# APZ42_013994 – Ribonuclease UK114, Daphnia magna

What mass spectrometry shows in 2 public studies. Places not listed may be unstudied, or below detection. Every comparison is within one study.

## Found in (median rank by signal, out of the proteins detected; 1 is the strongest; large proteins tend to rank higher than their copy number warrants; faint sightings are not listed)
whole organism: #330 of 2300 (1 study)
gut: #580 of 5000 (1 study)
whole body: #830 of 4400 (1 study)